## PF3D7_0623100 (Nuclear polyadenylated RNA-binding protein NAB2, putative) in Plasmodium falciparum

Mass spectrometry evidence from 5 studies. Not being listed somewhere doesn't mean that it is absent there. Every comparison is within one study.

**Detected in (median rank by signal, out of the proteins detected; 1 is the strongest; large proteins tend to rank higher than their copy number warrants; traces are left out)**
- gametocytes | #540 of 4300 (1 study)
- cultured cells | #730 of 3800 (2 studies, 670 to 790)
- asexual blood stage (Plasmodium falciparum with Homo sapiens) | #1100 of 5900 (1 study)
- cultured cells (Plasmodium falciparum with Homo sapiens) | #990 of 2500 (1 study)
- stage V gametocytes | #1400 of 2300 (1 study)